**UBC6 (Ubiquitin-conjugating enzyme E2 6), Arabidopsis thaliana [P42750]**

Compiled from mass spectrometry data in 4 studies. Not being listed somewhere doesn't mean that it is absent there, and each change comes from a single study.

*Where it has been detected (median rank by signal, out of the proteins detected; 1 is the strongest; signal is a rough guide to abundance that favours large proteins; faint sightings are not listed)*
seedling	no. 4100 of 6300 (2 studies, 4000 to 4200)
whole plant	no. 5900 of 10000 (1 study)

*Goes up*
nitrogen starvation vs control with nitrogen, in atg7 knockout, in Arabidopsis thaliana plants: quantified only in atg7 N starvation (n=4)